== Mus musculus Csnk1e Casein kinase I isoform epsilon [Q9JMK2] ==

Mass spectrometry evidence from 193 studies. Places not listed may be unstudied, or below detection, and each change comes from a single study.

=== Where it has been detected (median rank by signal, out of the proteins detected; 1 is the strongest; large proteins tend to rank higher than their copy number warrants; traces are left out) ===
thalamus — no. 1800 of 8800 (1 study)
cultured hippocampal neurons — no. 1300 of 4400 (1 study)
embryonic cerebral cortex — no. 1700 of 6200 (2 studies, 1600 to 1700)
cortical neurons — no. 1600 of 5500 (7 studies, 1300 to 5300)
inhibitory forebrain neurons — no. 1300 of 3800 (1 study)
full-grown oocytes — no. 1400 of 3200 (2 studies, 1300 to 1500)
CGR8 cells — no. 2000 of 6000 (1 study)
C2C12 cells — no. 2200 of 7200 (1 study)
lung adenocarcinoma cells — no. 2000 of 5500 (1 study)
neuroblastoma tumor — no. 2400 of 8200 (2 studies, 2300 to 2500)
prefrontal cortex — no. 2100 of 6200 (3 studies, 1900 to 2800)
anterior presomitic mesoderm — no. 2300 of 7500 (1 study)
mini-oocytes — no. 2100 of 6000 (1 study)
oocytes — no. 1400 of 2800 (4 studies, 660 to 2300)
cerebral cortex — no. 2100 of 5800 (10 studies, middle half 1800 to 2800)
corpus callosum — no. 1900 of 4500 (1 study)
somites — no. 2400 of 7500 (1 study)
posterior presomitic mesoderm — no. 2400 of 7400 (1 study)
hippocampus — no. 2200 of 5700 (18 studies, middle half 1900 to 3200)
striatum — no. 2400 of 6100 (6 studies, 2100 to 3200)
brain — no. 2400 of 6000 (22 studies, middle half 2100 to 2900)
MEF cells — no. 2200 of 5100 (1 study)
cerebellum — no. 2600 of 6700 (4 studies, 1800 to 4200)
cortical cultures (Mus musculus with Human alphaherpesvirus 1) — no. 2000 of 4100 (1 study)
neocortex — no. 2300 of 5100 (1 study)
lung fibroblasts — no. 2800 of 7100 (1 study)
cortical cultures — no. 2200 of 4200 (1 study)
podocytes — no. 2900 of 7400 (1 study)
hippocampal neurons — no. 2900 of 7300 (2 studies, 1500 to 4400)
olfactory bulb — no. 2500 of 5200 (2 studies, 1200 to 3700)
mIMCD3 cells — no. 2600 of 5400 (1 study)
cortico-hippocampal neurons — no. 2200 of 3800 (1 study)
MutuDC cells — no. 2800 of 6400 (1 study)
midbrain — no. 2500 of 5100 (1 study)
soleus muscle — no. 2500 of 4800 (1 study)
primary neurons — no. 3500 of 9200 (1 study)
forebrain excitatory neurons — no. 2600 of 4700 (1 study)
cortical neurons (Mus musculus with West Nile virus) — no. 2600 of 4800 (1 study)
embryonic stem cells — no. 2800 of 5600 (13 studies, middle half 2500 to 3200)
blastocyst — no. 2800 of 5200 (2 studies, 2600 to 2900)
dentate gyrus — no. 2400 of 3800 (2 studies, 1900 to 3000)
kidney — no. 2900 of 5400 (4 studies, 2400 to 3600)
frontal cortex — no. 3000 of 5400 (2 studies, 2800 to 3200)
liver — no. 3600 of 7900 (3 studies, 3000 to 4900)
hypothalamus — no. 3200 of 6300 (5 studies, 2000 to 4000)
spinal cord stem cell cultures — no. 3600 of 7700 (1 study)
tenocytes — no. 3300 of 6200 (1 study)
pluripotent stem cells — no. 3600 of 7000 (1 study)
cardiac outflow tract — no. 3400 of 6200 (1 study)
MII oocytes — no. 3100 of 5200 (2 studies, 3100 to 3200)
lung — no. 3700 of 7400 (8 studies, middle half 2100 to 4600)
glomerulus — no. 3700 of 7400 (2 studies, 2600 to 4900)
retina — no. 3600 of 6800 (2 studies, 3500 to 3700)
microglia — no. 3600 of 6700 (6 studies, 2900 to 6200)
Th2 cells — no. 3700 of 7100 (1 study)
embryonic fibroblasts — no. 3700 of 6900 (9 studies, middle half 3100 to 3900)
hematopoietic progenitor cells — no. 3700 of 6600 (1 study)
spinal cord — no. 3300 of 5400 (2 studies, 2000 to 4700)
heart left ventricle — no. 3300 of 5100 (1 study)
left ventricle — no. 3200 of 5000 (2 studies, 3200 to 3300)
primary myoblasts — no. 3600 of 6000 (1 study)
Neuro-2a cells — no. 3400 of 5200 (2 studies, 2200 to 4500)
late 1-cell embryo — no. 3400 of 5200 (2 studies, 3300 to 3500)
immortalized bone marrow-derived macrophages — no. 3700 of 6300 (1 study)
late 2-cell embryo — no. 3400 of 5200 (2 studies)
kidney glomerulus — no. 4600 of 8800 (1 study)
hepatoma cells — no. 4700 of 8600 (1 study)
BV-2 cells — no. 4000 of 6200 (3 studies, 3500 to 5200)
cortex — no. 4100 of 6700 (1 study)
ML-1 cells — no. 4300 of 7000 (1 study)
cultured microglia — no. 4400 of 7000 (1 study)
head — no. 4000 of 5800 (1 study)
thoracic aorta — no. 4700 of 7900 (1 study)
spermatogonia — no. 4500 of 7300 (1 study)
glomeruli — no. 5500 of 9700 (1 study)
adipose tissue — no. 4500 of 6500 (1 study)
NIH-3T3 cells — no. 4600 of 6800 (1 study)
testis — no. 5400 of 8600 (1 study)
IMG microglial cells — no. 5300 of 7700 (2 studies, 5000 to 5700)
CD8+ T cells — no. 5400 of 7900 (1 study)
Hepa 1-6 cells — no. 5300 of 7800 (1 study)

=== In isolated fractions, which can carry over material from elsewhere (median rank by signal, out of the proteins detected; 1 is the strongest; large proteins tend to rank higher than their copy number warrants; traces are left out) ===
B16-F10 cells, protein aggregates — no. 340 of 1400 (1 study)
pluripotent stem cells, chromatin — no. 1100 of 5600 (1 study)
C2C12 cells, nucleus — no. 1200 of 5800 (1 study)
hippocampus, synaptosomes — no. 1400 of 5000 (1 study)
striatum, synaptosomes — no. 1900 of 7800 (1 study)

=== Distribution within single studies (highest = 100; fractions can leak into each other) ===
brain 100, liver 52, kidney 38
morula 100, blastocyst 96, 8-cell embryo 86, MII oocytes 58, down to late 1-cell embryo 47
microglia 100, cultured microglia 33, BV-2 cells 21
brain 100, kidney 43, liver 43
brain 100, lung 43, skeletal muscle 33, heart 24, down to large intestine 11
dorsal spinal cord 100, sciatic nerve 38, dorsal root ganglion 30, paw skin 29
frontal cortex 100, striatum 94, septum 81, hippocampus 76, down to cerebellum 46
fractions of 4T1 cells: small extracellular vesicles 100, blebbisomes 40, large extracellular vesicles 35, motile vesicles 22, down to 2800 g pellet 20

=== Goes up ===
8-cell embryo vs 4-cell embryo — mouse oocytes and preimplantation embryos — 1.6× (n=3)
CD3/CD28 activation for 24 h vs non-stimulated, empty vector — primary CD4+ T cells from mice transduced with an empty vector — 1.8× (n=4)
CD3/CD28 activation for 48 h vs non-stimulated, empty vector — primary CD4+ T cells from mice transduced with an empty vector — 1.7× (n=4)
CD3/CD28 stimulation for 48 h vs not stimulated, Foxk1 knockout — CD8+ T cells from wild-type mice — 2.2× (n=4)
Rbm20 P635L knock-in vs wild type — NP-40 soluble fraction of left ventricles of 14-17 week old mice — 1.4× (n=6)
LPS (6 h) vs untreated, in MARCKS knockout cells — immortalized mouse macrophages with CRISPR MARCKS knockout — 4.7× (n=3)
LPS (24 h) vs untreated, in MARCKS knockout cells — immortalized mouse macrophages with CRISPR MARCKS knockout — 3.9× (n=3)
450 mOsm/l medium vs 350 mOsm/l control, both at 37 °C — quiescent primary lung fibroblasts from mice, grown to confluence in culture — 1.3× (n=2)
32 °C vs 37 °C, both in 350 mOsm/l medium — quiescent primary lung fibroblasts from mice, grown to confluence in culture — 1.5× (n=2)
low arginine vs normal arginine medium, both with GCN2iB — mouse MBEC4 brain microvascular endothelial cells — 1.5× (n=3)
postnatal day 15 vs day 10 — oocytes isolated from mouse ovaries — 1.7× (n=6)

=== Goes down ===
FOXO inhibitor vs none, both under mTOR inhibitor for 2 days — single pre-implantation mouse embryos — 1.6× (n=5)
FOXO inhibitor vs none, both with L-carnitine under mTOR inhibitor for 5 days — single pre-implantation mouse embryos — 2.7× (n=5)
4 weeks vs 1 week of age — brain of C57BL/6J mice — 1.6× (n=9)
untreated culture for 12 h vs 0 h — cultured early preimplantation embryos of mice — 2.8× (n=2)
200 nM halofuginone (5 h) vs untreated, in eIF2α S/S cells — mouse embryonic fibroblasts with wild-type eIF2α (S/S) — 1.3× (n=2)
200 nM halofuginone (5 h) vs untreated, in eIF2α A/A cells — mouse embryonic fibroblasts with non-phosphorylatable eIF2α (S51A, A/A) — 1.4× (n=2)
48 h of epiblast-like cell induction vs untreated — mouse embryonic stem cells (E14TG2a) differentiated towards epiblast-like cells — quantified only in 0 min (n=4)
serum/LIF steady state vs 2iL ground state — mouse E14Tg2a embryonic stem cells — quantified only in 2iL ground state (n=3)
epiblast-like stem cells (72 h) vs 2iL ground state — mouse E14Tg2a embryonic stem cells — quantified only in 2iL ground state (n=3)
2iL to serum/LIF for 3 days vs 2iL — mouse E14Tg2a embryonic stem cells — quantified only in 2iL ground state (n=3)
48 h vs 0 h — mouse embryonic stem cell-derived gastruloids — quantified only in 0 h (n=3)
72 h vs 0 h — mouse embryonic stem cell-derived gastruloids — quantified only in 0 h (n=3)
4 weeks vs 1 week of age — kidney of C57BL/6J mice — 1.7× (n=10)
osmotic stress (sucrose 450 mosm/L, 24 h) vs control medium, both mock transfected — mouse embryonic fibroblast (MEF) cells — 1.8× (n=5)
osmotic stress (sucrose 450 mosm/L, 24 h) vs control medium, both Bpgm knockdown — mouse embryonic fibroblast (MEF) cells — 2.2× (n=5)
Ndufs4 knockout vs non-targeting control — allograft tumors of mouse melanoma cells grown in C57BL/6 mice — 1.3× (n=4)
Tmed6 knockdown vs control — mouse MIN6 pancreatic beta-cells — 1.9× (n=4)
4F mini-oocytes (day 21) vs in vivo fully grown oocytes — oocyte-like cells (mini-oocytes) induced in culture from mouse embryonic stem cells vs fully grown oocytes collected from ovaries of mice — 1.6× (n=3)
8F mini-oocytes (day 21) vs in vivo fully grown oocytes — oocyte-like cells (mini-oocytes) induced in culture from mouse embryonic stem cells vs fully grown oocytes collected from ovaries of mice — 1.6× (n=3)
ERK inhibitor (24 h) vs DMSO — primary myoblasts isolated from mouse gastrocnemius muscle and expanded in culture — quantified only in DMSO control (n=3)
zygotene vs leptotene spermatocytes — sorted male germ cells from mouse testis — quantified only in Leptotene (n=3)

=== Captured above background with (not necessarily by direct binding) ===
FLAG-C18ORF25 pull-down vs FLAG-GFP alone, basal state — anti-FLAG pull-downs from mouse C2C12 myotubes expressing FLAG-C18ORF25 vs anti-FLAG pull-downs from mouse C2C12 myotubes expressing FLAG-GFP — 2.5× (n=4)
PSD95 intrabody-TurboID vs control TurboID, wild-type mice, 1 month — biotinylated proteins captured from hippocampal CA1 pyramidal neurons of mice — 3.8× (n=4)
PSD95 intrabody-TurboID vs control TurboID, AppNL-G-F mice, 1 month — biotinylated proteins captured from hippocampal CA1 pyramidal neurons of mice — 4.8× (n=4)
PSD95 intrabody-TurboID vs control TurboID, wild-type mice, 6 months — biotinylated proteins captured from hippocampal CA1 pyramidal neurons of mice — 3.2× (n=4)
PSD95 intrabody-TurboID vs control TurboID, AppNL-G-F mice, 6 months — biotinylated proteins captured from hippocampal CA1 pyramidal neurons of mice — 3.7× (n=4); this study has 3 more such comparisons
cilia-targeted BioID2 vs BioID2 alone, in Dlg1 knockout cells — streptavidin pull-downs from mouse IMCD3 cells expressing BioID2 fusion constructs — quantified only in cilia-BioID2 Dlg1 KO (n=6, technical repeats)
anti-PER2 immunoprecipitation vs IgG control, wild-type extract — immunoprecipitates from liver nuclear extracts of mice — quantified only in PER2 IP wild-type (n=2)
anti-PER2 immunoprecipitation from wild-type vs Per1/2 knockout extract — immunoprecipitates from liver nuclear extracts of mice — quantified only in PER2 IP wild-type (n=2)
BMAL1 pull-down vs IgG control, ZT7 — chromatin immunoprecipitates from formaldehyde-crosslinked lung of C57BL/6N mice — 2.6× (n=3)
PSD-targeted TurboID vs no TurboID — streptavidin pull-downs from somatosensory cortex of Tlx3-Cre mice (layer 5 IT neurons) — 2.2× (n=2)
PSD-targeted TurboID vs no TurboID — streptavidin pull-downs from somatosensory cortex of Sim1-Cre mice (layer 5 PT neurons) — 3× (n=2)
PSD-targeted TurboID vs cytoplasmic TurboID — streptavidin pull-downs from somatosensory cortex of Sim1-Cre mice (layer 5 PT neurons) — 3× (n=3)

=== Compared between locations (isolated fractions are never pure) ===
MoVes vs small EVs — extracellular vesicles from mouse 4T1 breast cancer cells — 4.1× lower (n=3)
cerebellum vs frontal cortex — Mus musculus — 2× lower (n=8)
dorsal spinal cord vs dorsal root ganglia — Mus musculus — 3.3× higher (n=6)
kidney vs brain — Mus musculus — 2.7× lower (n=2)
kidney vs brain — Mus musculus — 2.3× lower (n=2)
liver vs brain — Mus musculus — 1.9× lower (n=2)
liver vs brain — Mus musculus — 2.4× lower (n=2)
lung vs liver, ZT10 — Mus musculus nuclear extract — quantified only in Lung ZT10 (n=3)
nucleus vs whole cell input — mouse neural stem cells — 1.5× higher (n=4)

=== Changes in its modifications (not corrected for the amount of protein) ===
S363 phosphorylation (Q9JMK2): JAK2 V617F vs wild-type JAK2, both untreated — mouse Ba/F3 pro-B cells expressing JAK2 — 2.6× lower (n=4)
S363 phosphorylation (Q9JMK2): Fgfr2 lacking exon 18 fused to Bicc1 vs full-length Fgfr2 fused to Bicc1 — mouse NMuMG mammary epithelial cells stably expressing the indicated construct — 1.6× higher (n=3)
S405 phosphorylation (Q9JMK2): ruxolitinib and EPO vs EPO alone, wild-type JAK2 — mouse Ba/F3 pro-B cells expressing JAK2 — quantified only in WT EPO (n=4)
S405 and/or S408 phosphorylation (Q9JMK2): 1-NM-PP1 vs DMSO pretreatment, both with 4OHT induction — Erk1-knockout, Erk2-null mouse embryonic stem cells expressing analogue-sensitive Erk2 Q103A and inducible cRAF-ErT2 — 5.8× lower (n=3)
T362 phosphorylation (Q9JMK2): dexamethasone vs untreated, both insulin-stimulated — mouse 3T3-L1 adipocytes differentiated in culture — 1.7× lower (n=4)
T362 phosphorylation (Q9JMK2): dexamethasone vs untreated, both unstimulated — mouse 3T3-L1 adipocytes differentiated in culture — 2× lower (n=4)
T407 phosphorylation (Q9JMK2): 1-NM-PP1 vs DMSO pretreatment, both with 4OHT induction — Erk1-knockout, Erk2-null mouse embryonic stem cells expressing analogue-sensitive Erk2 Q103A and inducible cRAF-ErT2 — 5× lower (n=3)